# Gly-Asn

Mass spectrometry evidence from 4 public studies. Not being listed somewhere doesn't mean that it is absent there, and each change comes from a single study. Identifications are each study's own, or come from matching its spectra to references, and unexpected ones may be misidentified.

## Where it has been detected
liver (Homo sapiens); 1 study
jejunum lumen (Homo sapiens); 1 study
intestinal lumen (Homo sapiens); 1 study
stool (Homo sapiens); 1 study
cecal contents (Mus musculus); 1 study
cecal contents (Mus musculus with Eggerthella lenta); 1 study
large intestine contents (Mus musculus with Eggerthella lenta); 1 study
small intestine contents (Mus musculus); 1 study
small intestine contents (Mus musculus with Eggerthella lenta); 1 study